**Metabolite changes in Plasmodium falciparum 3D7-infected human red blood cells after short exposure to OSM-S-106**

Red blood cells infected with the 3D7 strain of the malaria parasite Plasmodium falciparum were purified. They were exposed for 2.5 hours to the antimalarial compound OSM-S-106 at ten times its 50% inhibitory concentration, or left untreated. Polar metabolites were then extracted and measured by reversed-phase LC-MS in negative mode. OSM-S-106 is itself an inhibitor of the parasite's asparaginyl-tRNA synthetase and was profiled alongside inhibitors of other aminoacyl-tRNA synthetases, the enzymes that charge tRNAs with amino acids for protein synthesis.

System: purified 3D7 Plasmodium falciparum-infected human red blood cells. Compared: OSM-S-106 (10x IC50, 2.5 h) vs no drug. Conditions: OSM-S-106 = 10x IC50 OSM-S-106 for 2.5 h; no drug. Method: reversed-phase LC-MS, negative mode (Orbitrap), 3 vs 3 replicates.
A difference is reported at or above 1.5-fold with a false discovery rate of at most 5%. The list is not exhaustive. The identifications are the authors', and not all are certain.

Of 128 compounds compared, 3 were higher and none lower in “OSM-S-106” than in “no drug”.

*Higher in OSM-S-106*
Lysine: 1.8x, 3/3 agree; Hexose: 1.8x, 3/3 agree; Aspartic acid: 1.5x, 3/3 agree.

Lysine, a hexose and aspartic acid rose, each by less than twofold. The extract contains both host red-cell and parasite metabolites.